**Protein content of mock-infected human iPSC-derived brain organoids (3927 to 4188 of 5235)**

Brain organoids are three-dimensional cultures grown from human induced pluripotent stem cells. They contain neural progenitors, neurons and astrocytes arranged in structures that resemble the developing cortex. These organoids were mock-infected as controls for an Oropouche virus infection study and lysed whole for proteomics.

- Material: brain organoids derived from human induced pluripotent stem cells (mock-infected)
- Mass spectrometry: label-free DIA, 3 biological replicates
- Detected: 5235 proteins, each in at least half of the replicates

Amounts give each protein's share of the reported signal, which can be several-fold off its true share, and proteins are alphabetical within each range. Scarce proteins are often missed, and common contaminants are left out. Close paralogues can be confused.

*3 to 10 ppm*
- ACOT8, Acyl-coenzyme A thioesterase 8 [O14734]
- ACSS3, Acyl-CoA synthetase short-chain family member 3, mitochondrial [Q9H6R3]
- ACTL6B, Actin-like protein 6B [O94805]
- ACYP2, Acylphosphatase-2 [P14621]
- AFG2B, ATPase family gene 2 protein homolog B [Q9BVQ7]
- AKAP17A, A-kinase anchor protein 17A [Q02040]
- ALKBH4, Alpha-ketoglutarate-dependent dioxygenase alkB homolog 4 [Q9NXW9]
- ANAPC5, Anaphase-promoting complex subunit 5 [Q9UJX4]
- AP3B2, AP-3 complex subunit beta-2 [Q13367]
- APC, Adenomatous polyposis coli protein [P25054]
- ARFIP1, Arfaptin-1 [P53367]
- ARHGAP18, Rho GTPase-activating protein 18 [Q8N392]
- ARHGEF40, Rho guanine nucleotide exchange factor 40 [Q8TER5]
- ARMC9, LisH domain-containing protein ARMC9 [Q7Z3E5]
- ARSD, Arylsulfatase D [P51689]
- ASAP1, Arf-GAP with SH3 domain, ANK repeat and PH domain-containing protein 1 [Q9ULH1]
- ATG9A, Autophagy-related protein 9A [Q7Z3C6]
- ATPAF2, ATP synthase mitochondrial F1 complex assembly factor 2 [Q8N5M1]
- BAG4, BAG family molecular chaperone regulator 4 [O95429]
- BBS1, BBSome complex member BBS1 [Q8NFJ9]
- BORCS5, BLOC-1-related complex subunit 5 [Q969J3]
- BRAP, BRCA1-associated protein [Q7Z569]
- BRD7, Bromodomain-containing protein 7 [Q9NPI1]
- BYSL, Bystin [Q13895]
- C19orf12, Protein C19orf12 [Q9NSK7]
- C1orf198, Uncharacterized protein C1orf198 [Q9H425]
- CBLL1, E3 ubiquitin-protein ligase Hakai [Q75N03]
- CBX2, Chromobox protein homolog 2 [Q14781]
- CDC16, Cell division cycle protein 16 homolog [Q13042]
- CDK6, Cyclin-dependent kinase 6 [Q00534]
- CHD2, Chromodomain-helicase-DNA-binding protein 2 [O14647]
- CHKA, Choline kinase alpha [P35790]
- CHMP7, Charged multivesicular body protein 7 [Q8WUX9]
- CLCN7, H(+)/Cl(-) exchange transporter 7 [P51798]
- CNOT7, CCR4-NOT transcription complex subunit 7 [Q9UIV1]
- COG8, Conserved oligomeric Golgi complex subunit 8 [Q96MW5]
- COQ9, Ubiquinone biosynthesis protein COQ9, mitochondrial [O75208]
- CPNE4, Copine-4 [Q96A23]
- CRELD1, Protein disulfide isomerase CRELD1 [Q96HD1]
- CROT, Peroxisomal carnitine O-octanoyltransferase [Q9UKG9]
- CSTF2T, Cleavage stimulation factor subunit 2 tau variant [Q9H0L4]
- CUL4A, Cullin-4A [Q13619]
- DAAM1, Disheveled-associated activator of morphogenesis 1 [Q9Y4D1]
- DDX24, ATP-dependent RNA helicase DDX24 [Q9GZR7]
- DEGS1, Sphingolipid delta(4)-desaturase DES1 [O15121]
- DGLUCY, D-glutamate cyclase, mitochondrial [Q7Z3D6]
- DHPS, Deoxyhypusine synthase [P49366]
- DHRS4L1/DHRS4, Putative dehydrogenase/reductase SDR family member 4-like 1 [P0CG22]
- DHX38, Pre-mRNA-splicing factor ATP-dependent RNA helicase PRP16 [Q92620]
- DOCK11, Dedicator of cytokinesis protein 11 [Q5JSL3]
- DOCK3, Dedicator of cytokinesis protein 3 [Q8IZD9]
- DPM3, Dolichol-phosphate mannosyltransferase subunit 3 [Q9P2X0]
- DPY19L1, Protein C-mannosyl-transferase DPY19L1 [Q2PZI1]
- DPY19L3, Protein C-mannosyl-transferase DPY19L3 [Q6ZPD9]
- ECSIT, Evolutionarily conserved signaling intermediate in Toll pathway, mitochondrial [Q9BQ95]
- EIF4ENIF1, Eukaryotic translation initiation factor 4E transporter [Q9NRA8]
- ELMO1, Engulfment and cell motility protein 1 [Q92556]
- EMSY, BRCA2-interacting transcriptional repressor EMSY [Q7Z589]
- ERCC2, General transcription and DNA repair factor IIH helicase subunit XPD [P18074]
- EXOG, Nuclease EXOG, mitochondrial [Q9Y2C4]
- FAM32A, Protein FAM32A [Q9Y421]
- FGFR3, Fibroblast growth factor receptor 3 [P22607]
- FTSJ3, pre-rRNA 2'-O-ribose RNA methyltransferase FTSJ3 [Q8IY81]
- GAB1, GRB2-associated-binding protein 1 [Q13480]
- GABPA, GA-binding protein alpha chain [Q06546]
- GGA2, ADP-ribosylation factor-binding protein GGA2 [Q9UJY4]
- GJA1, Gap junction alpha-1 protein [P17302]
- GNA12, Guanine nucleotide-binding protein subunit alpha-12 [Q03113]
- GNG12, Guanine nucleotide-binding protein G(I)/G(S)/G(O) subunit gamma-12 [Q9UBI6]
- GOLIM4, Golgi integral membrane protein 4 [O00461]
- GOLPH3L, Golgi phosphoprotein 3-like [Q9H4A5]
- GOSR1, Golgi SNAP receptor complex member 1 [O95249]
- GPN1, GPN-loop GTPase 1 [Q9HCN4]
- GRIP1, Glutamate receptor-interacting protein 1 [Q9Y3R0]
- GTF3C3, General transcription factor 3C polypeptide 3 [Q9Y5Q9]
- GUCY1B1, Guanylate cyclase soluble subunit beta-1 [Q02153]
- HDAC3, Histone deacetylase 3 [O15379]
- HDAC8, Histone deacetylase 8 [Q9BY41]
- HLCS, Biotin--protein ligase [P50747]
- HOMER1, Homer protein homolog 1 [Q86YM7]
- HSPA12A, Heat shock 70 kDa protein 12A [O43301]
- HTRA2, Serine protease HTRA2, mitochondrial [O43464]
- HVCN1, Voltage-gated hydrogen channel 1 [Q96D96]
- IDH3B, Isocitrate dehydrogenase [NAD] subunit beta, mitochondrial [O43837]
- IRS4, Insulin receptor substrate 4 [O14654]
- ISY1, Pre-mRNA-splicing factor ISY1 homolog [Q9ULR0]
- ITCH, E3 ubiquitin-protein ligase Itchy homolog [Q96J02]
- ITM2B, Integral membrane protein 2B [Q9Y287]
- IVNS1ABP, Influenza virus NS1A-binding protein [Q9Y6Y0]
- KATNAL1, Katanin p60 ATPase-containing subunit A-like 1 [Q9BW62]
- KDM1B, Lysine-specific histone demethylase 2 [Q8NB78]
- KDM5C, Lysine-specific demethylase 5C [P41229]
- KIF5A, Kinesin heavy chain isoform 5A [Q12840]
- KLHL22, Kelch-like protein 22 [Q53GT1]
- KLHL7, Kelch-like protein 7 [Q8IXQ5]
- KRR1, KRR1 small subunit processome component homolog [Q13601]
- LMO1/LMO3, Rhombotin-1 [P25800]
- LOXL1, Lysyl oxidase homolog 1 [Q08397]
- LTN1, E3 ubiquitin-protein ligase listerin [O94822]
- LY6H, Lymphocyte antigen 6H [O94772]
- LYRM7, Complex III assembly factor LYRM7 [Q5U5X0]
- MASP1, Mannan-binding lectin serine protease 1 [P48740]
- MCCC1, Methylcrotonoyl-CoA carboxylase subunit alpha, mitochondrial [Q96RQ3]
- MCU, Calcium uniporter protein, mitochondrial [Q8NE86]
- MED23, Mediator of RNA polymerase II transcription subunit 23 [Q9ULK4]
- MEN1, Menin [O00255]
- MEX3D, RNA-binding protein MEX3D [Q86XN8]
- MFF, Mitochondrial fission factor [Q9GZY8]
- MGST1, Microsomal glutathione S-transferase 1 [P10620]
- MICOS13, MICOS complex subunit MIC13 [Q5XKP0]
- MKI67, Proliferation marker protein Ki-67 [P46013]
- MROH1, Maestro heat-like repeat-containing protein family member 1 [Q8NDA8]
- MRPL16, Large ribosomal subunit protein uL16m [Q9NX20]
- MRPL24, Large ribosomal subunit protein uL24m [Q96A35]
- MRPL40, Large ribosomal subunit protein mL40 [Q9NQ50]
- MRPL44, Large ribosomal subunit protein mL44 [Q9H9J2]
- MRPL49, Large ribosomal subunit protein mL49 [Q13405]
- MRPL50, Large ribosomal subunit protein mL50 [Q8N5N7]
- MRPL53, Large ribosomal subunit protein mL53 [Q96EL3]
- MRPS21, Small ribosomal subunit protein bS21m [P82921]
- MRPS5, Small ribosomal subunit protein uS5m [P82675]
- MRRF, Ribosome-recycling factor, mitochondrial [Q96E11]
- MTARC2, Mitochondrial amidoxime reducing component 2 [Q969Z3]
- MTFR1L, Mitochondrial fission regulator 1-like [Q9H019]
- MTMR6, Phosphatidylinositol-3,5-bisphosphate 3-phosphatase MTMR6 [Q9Y217]
- MYO9B, Unconventional myosin-IXb [Q13459]
- NAA20, N-alpha-acetyltransferase 20 [P61599]
- NAGLU, Alpha-N-acetylglucosaminidase [P54802]
- NAPRT, Nicotinate phosphoribosyltransferase [Q6XQN6]
- NDUFB11, NADH dehydrogenase [ubiquinone] 1 beta subcomplex subunit 11, mitochondrial [Q9NX14]
- NECAP2, Adaptin ear-binding coat-associated protein 2 [Q9NVZ3]
- NEGR1, Neuronal growth regulator 1 [Q7Z3B1]
- NGDN, Neuroguidin [Q8NEJ9]
- NLRP2, NACHT, LRR and PYD domains-containing protein 2 [Q9NX02]
- NQO2, Ribosyldihydronicotinamide dehydrogenase [quinone] [P16083]
- NRBP2, Nuclear receptor-binding protein 2 [Q9NSY0]
- NRXN1, Neurexin-1 [Q9ULB1]
- NSL1, Kinetochore-associated protein NSL1 homolog [Q96IY1]
- NUCB2, Nucleobindin-2 [P80303]
- NUDT9, ADP-ribose pyrophosphatase, mitochondrial [Q9BW91]
- ODR4, Protein odr-4 homolog [Q5SWX8]
- OVCA2, Esterase OVCA2 [Q8WZ82]
- OXA1L, Mitochondrial inner membrane protein OXA1L [Q15070]
- OXR1, Oxidation resistance protein 1 [Q8N573]
- P3H3, Prolyl 3-hydroxylase 3 [Q8IVL6]
- P4HA2, Prolyl 4-hydroxylase subunit alpha-2 [O15460]
- PANK2, Pantothenate kinase 2, mitochondrial [Q9BZ23]
- PATL1, Protein PAT1 homolog 1 [Q86TB9]
- PCDHGB6, Protocadherin gamma-B6 [Q9Y5F9]
- PIK3C2B, Phosphatidylinositol 4-phosphate 3-kinase C2 domain-containing subunit beta [O00750]
- PIP4K2C, Phosphatidylinositol 5-phosphate 4-kinase type-2 gamma [Q8TBX8]
- PLCB3, 1-phosphatidylinositol 4,5-bisphosphate phosphodiesterase beta-3 [Q01970]
- PLCD3, 1-phosphatidylinositol 4,5-bisphosphate phosphodiesterase delta-3 [Q8N3E9]
- PLOD2, Procollagen-lysine,2-oxoglutarate 5-dioxygenase 2 [O00469]
- PLPP6, Polyisoprenoid diphosphate/phosphate phosphohydrolase PLPP6 [Q8IY26]
- PMM1, Phosphomannomutase 1 [Q92871]
- POLD3, DNA polymerase delta subunit 3 [Q15054]
- POLR3C, DNA-directed RNA polymerase III subunit RPC3 [Q9BUI4]
- PPFIA1, Liprin-alpha-1 [Q13136]
- PPM1F, Protein phosphatase 1F [P49593]
- PPP2R5B, Serine/threonine-protein phosphatase 2A 56 kDa regulatory subunit beta isoform [Q15173]
- PPWD1, Peptidylprolyl isomerase domain and WD repeat-containing protein 1 [Q96BP3]
- PREX1, Phosphatidylinositol 3,4,5-trisphosphate-dependent Rac exchanger 1 protein [Q8TCU6]
- PRTFDC1, Phosphoribosyltransferase domain-containing protein 1 [Q9NRG1]
- PTPN1, Tyrosine-protein phosphatase non-receptor type 1 [P18031]
- PTPN13, Tyrosine-protein phosphatase non-receptor type 13 [Q12923]
- PTPRD, Receptor-type tyrosine-protein phosphatase delta [P23468]
- PXN, Paxillin [P49023]
- Q6ZSR9, Uncharacterized protein FLJ45252
- RAB33A, Ras-related protein Rab-33A [Q14088]
- RABGAP1L, Rab GTPase-activating protein 1-like [Q5R372]
- RABGGTB, Geranylgeranyl transferase type-2 subunit beta [P53611]
- RASSF2, Ras association domain-containing protein 2 [P50749]
- RBFOX2, RNA binding protein fox-1 homolog 2 [O43251]
- RBM6, RNA-binding protein 6 [P78332]
- RBM7, RNA-binding protein 7 [Q9Y580]
- RCOR3, REST corepressor 3 [Q9P2K3]
- REEP2, Receptor expression-enhancing protein 2 [Q9BRK0]
- RFX1, MHC class II regulatory factor RFX1 [P22670]
- RGS12, Regulator of G-protein signaling 12 [O14924]
- RNF20, E3 ubiquitin-protein ligase BRE1A [Q5VTR2]
- RPUSD2, Pseudouridylate synthase RPUSD2 [Q8IZ73]
- SAMD1, Sterile alpha motif domain-containing protein 1 [Q6SPF0]
- SAP30BP, SAP30-binding protein [Q9UHR5]
- SCAF8, SR-related and CTD-associated factor 8 [Q9UPN6]
- SCRN3, Secernin-3 [Q0VDG4]
- SDE2, Splicing regulator SDE2 [Q6IQ49]
- SDK2, Protein sidekick-2 [Q58EX2]
- SEC14L2, SEC14-like protein 2 [O76054]
- SELENOS, Selenoprotein S [Q9BQE4]
- SIRT3, NAD-dependent protein deacetylase sirtuin-3, mitochondrial [Q9NTG7]
- SLAIN2, SLAIN motif-containing protein 2 [Q9P270]
- SLC12A2, Solute carrier family 12 member 2 [P55011]
- SLC12A7, Solute carrier family 12 member 7 [Q9Y666]
- SLC1A2, Excitatory amino acid transporter 2 [P43004]
- SLC25A10, Mitochondrial dicarboxylate carrier [Q9UBX3]
- SLC30A9, Proton-coupled zinc antiporter SLC30A9, mitochondrial [Q6PML9]
- SLC35A2, UDP-galactose translocator [P78381]
- SLC37A4, Glucose-6-phosphate exchanger SLC37A4 [O43826]
- SLC41A3, Solute carrier family 41 member 3 [Q96GZ6]
- SMAD5, Mothers against decapentaplegic homolog 5 [Q99717]
- SMPD3, Sphingomyelin phosphodiesterase 3 [Q9NY59]
- SNAP25, Synaptosomal-associated protein 25 [P60880]
- SNTB1, Beta-1-syntrophin [Q13884]
- SNTB2, Beta-2-syntrophin [Q13425]
- SPART, Spartin [Q8N0X7]
- SPATA20, Spermatogenesis-associated protein 20 [Q8TB22]
- SPG7, Mitochondrial inner membrane m-AAA protease component paraplegin [Q9UQ90]
- SPIRE1, Protein spire homolog 1 [Q08AE8]
- STK11, Serine/threonine-protein kinase STK11 [Q15831]
- STK24, Serine/threonine-protein kinase 24 [Q9Y6E0]
- STON2, Stonin-2 [Q8WXE9]
- STX18, Syntaxin-18 [Q9P2W9]
- SUGP1, SURP and G-patch domain-containing protein 1 [Q8IWZ8]
- SYNGR1, Synaptogyrin-1 [O43759]
- TAMM41, Phosphatidate cytidylyltransferase, mitochondrial [Q96BW9]
- TARS2, Threonine--tRNA ligase, mitochondrial [Q9BW92]
- TBCK, TBC domain-containing protein kinase-like protein [Q8TEA7]
- TBPL1, TATA box-binding protein-like 1 [P62380]
- TDRKH, Tudor and KH domain-containing protein [Q9Y2W6]
- TEAD1, Transcriptional enhancer factor TEF-1 [P28347]
- TECPR1, Tectonin beta-propeller repeat-containing protein 1 [Q7Z6L1]
- TMA16, Translation machinery-associated protein 16 [Q96EY4]
- TMEFF1, Tomoregulin-1 [Q8IYR6]
- TMEM126A, Transmembrane protein 126A [Q9H061]
- TMEM38B, Trimeric intracellular cation channel type B [Q9NVV0]
- TMTC4, Protein O-mannosyl-transferase TMTC4 [Q5T4D3]
- TOM1L1, TOM1-like protein 1 [O75674]
- TOM1L2, TOM1-like protein 2 [Q6ZVM7]
- TP53RK, EKC/KEOPS complex subunit TP53RK [Q96S44]
- TRAFD1, TRAF-type zinc finger domain-containing protein 1 [O14545]
- TRAPPC8, Trafficking protein particle complex subunit 8 [Q9Y2L5]
- TRIP4, Activating signal cointegrator 1 [Q15650]
- TRIP6, Thyroid receptor-interacting protein 6 [Q15654]
- TSC22D4, TSC22 domain family protein 4 [Q9Y3Q8]
- TTC9, Tetratricopeptide repeat protein 9A [Q92623]
- UBE2L6, Ubiquitin/ISG15-conjugating enzyme E2 L6 [O14933]
- UBR1, E3 ubiquitin-protein ligase UBR1 [Q8IWV7]
- UCK2, Uridine-cytidine kinase 2 [Q9BZX2]
- UFSP2, Ufm1-specific protease 2 [Q9NUQ7]
- UHRF1, E3 ubiquitin-protein ligase UHRF1 [Q96T88]
- USP8, Ubiquitin carboxyl-terminal hydrolase 8 [P40818]
- VAMP7, Vesicle-associated membrane protein 7 [P51809]
- VASH1, Tubulinyl-Tyr carboxypeptidase 1 [Q7L8A9]
- VAV2, Guanine nucleotide exchange factor VAV2 [P52735]
- VCPIP1, Deubiquitinating protein VCPIP1 [Q96JH7]
- VEZF1, Vascular endothelial zinc finger 1 [Q14119]
- VPS35L, VPS35 endosomal protein-sorting factor-like [Q7Z3J2]
- VPS37B, Vacuolar protein sorting-associated protein 37B [Q9H9H4]
- VPS8, Vacuolar protein sorting-associated protein 8 homolog [Q8N3P4]
- WDR47, WD repeat-containing protein 47 [O94967]
- WDR7, WD repeat-containing protein 7 [Q9Y4E6]
- YTHDC1, YTH domain-containing protein 1 [Q96MU7]
- ZC3H11A, Zinc finger CCCH domain-containing protein 11A [O75152]
- ZFP91, E3 ubiquitin-protein ligase ZFP91 [Q96JP5]
- ZNF185, Zinc finger protein 185 [O15231]
- ZNF423, Zinc finger protein 423 [Q2M1K9]
- ZNF503, Zinc finger protein 503 [Q96F45]
- ZNF521, Zinc finger protein 521 [Q96K83]
- ZNF609, Zinc finger protein 609 [O15014]
- ZNF768, Zinc finger protein 768 [Q9H5H4]
- ZSCAN18, Zinc finger and SCAN domain-containing protein 18 [Q8TBC5]